== Os06g0731800 – Clathrin light chain 2 in Oryza sativa ==

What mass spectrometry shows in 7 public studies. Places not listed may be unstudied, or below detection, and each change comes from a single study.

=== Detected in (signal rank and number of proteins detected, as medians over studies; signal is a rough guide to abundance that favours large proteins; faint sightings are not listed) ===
* shoot (Oryza sativa with Rhizoctonia solani): rank 1000 of 4300 (1 study)
* shoot: rank 1100 of 4300 (1 study)
* leaf: rank 1400 of 4600 (4 studies, 450 to 2000)
* leaf (Oryza sativa with Magnaporthe oryzae): rank 1100 of 2300 (1 study)
* seedling: rank 1700 of 4200 (1 study)

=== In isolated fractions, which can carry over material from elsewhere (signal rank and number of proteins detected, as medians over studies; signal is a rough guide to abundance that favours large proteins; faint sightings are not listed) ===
* shoot, extracellular vesicles: rank 450 of 3900 (1 study)
* shoot, extracellular vesicles (Oryza sativa with Rhizoctonia solani): rank 540 of 3300 (1 study)
* leaf sheath, plasma membrane: rank 470 of 1900 (1 study)